Title: hepT (Heptaprenyl diphosphate synthase component 2) in Bacillus subtilis

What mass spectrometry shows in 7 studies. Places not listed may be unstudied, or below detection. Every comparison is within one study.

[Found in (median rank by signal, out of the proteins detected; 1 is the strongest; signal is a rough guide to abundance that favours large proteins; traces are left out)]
- spores  rank 740 of 1800 (1 study)
- cultured cells  rank 1000 of 1700 (5 studies, 840 to 1500)
- pellicle biofilm  rank 1400 of 2500 (1 study)

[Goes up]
- 60 min at 54 °C vs before heat shock, wild type, in Bacillus subtilis cultures grown in LB medium at 37 °C: 2.2× (n=3)

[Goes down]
- 3% ethanol (60 min) vs untreated, in stressosome deletion strain, in Bacillus subtilis PY79 cells with clean deletion of rsbRA-rsbS and all other stressosome components: 1.6× (n=3)
- 3% ethanol (60 min) vs untreated, in rsbRA/rsbS stop-codon strain, in Bacillus subtilis PY79 cells with stop codons in rsbRA and rsbS and deletion of other stressosome components: 1.8× (n=3)
- 32 h vs 8 h of biofilm growth, in pellicle biofilm of Bacillus subtilis NCIB 3610: 1.6× (n=3)